Small molecules in a commercial cow's milk yogurt (Sun Valley Dairy brand)

Commercial yogurt from the Sun Valley Dairy brand, made from cow's milk fermented with lactic acid bacteria, was profiled after ethanol extraction. Reverse-phase LC-MS/MS in positive ion mode was used, and compounds were identified by library matching of fragment spectra.

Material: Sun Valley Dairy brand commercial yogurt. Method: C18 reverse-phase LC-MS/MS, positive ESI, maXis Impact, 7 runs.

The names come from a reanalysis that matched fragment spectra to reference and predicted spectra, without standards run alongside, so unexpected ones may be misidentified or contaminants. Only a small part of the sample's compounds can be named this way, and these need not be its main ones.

Tryptophan: seen in 7 of 7 runs; Glycerophosphocholine: seen in 6 of 7 runs; Tyrosyl-proline: seen in 6 of 7 runs; Tyrosine: seen in 5 of 7 runs; Lumichrome: seen in 4 of 7 runs; Pantothenic acid: seen in 3 of 7 runs; Tetrahydroharman-3-carboxylic acid: seen in 3 of 7 runs.

Tyrosyl-proline is a dipeptide of the kind released when bacterial proteases break down milk proteins such as casein. Free aromatic amino acids, tyrosine and tryptophan, were also identified.